**Daphnia magna APZ42_015979 (Ribose-phosphate diphosphokinase) [A0A162NIM7]**

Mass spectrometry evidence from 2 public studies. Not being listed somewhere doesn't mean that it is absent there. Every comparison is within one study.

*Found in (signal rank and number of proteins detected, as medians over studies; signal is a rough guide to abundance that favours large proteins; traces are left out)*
- whole body  #1200 of 4400 (1 study)
- gut  #1700 of 5000 (1 study)
- whole organism  #1400 of 2300 (1 study)